Title: Mus musculus Agbl1 (Cytosolic carboxypeptidase 4) [Q09M05]

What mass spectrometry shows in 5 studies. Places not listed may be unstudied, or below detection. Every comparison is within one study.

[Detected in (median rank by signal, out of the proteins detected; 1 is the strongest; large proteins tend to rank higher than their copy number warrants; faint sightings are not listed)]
  quadriceps muscle: #2200 of 4000 (1 study)
  soleus muscle: #2500 of 5000 (2 studies, 1900 to 3200)
  skeletal muscle: #3800 of 6200 (2 studies, 2200 to 5400)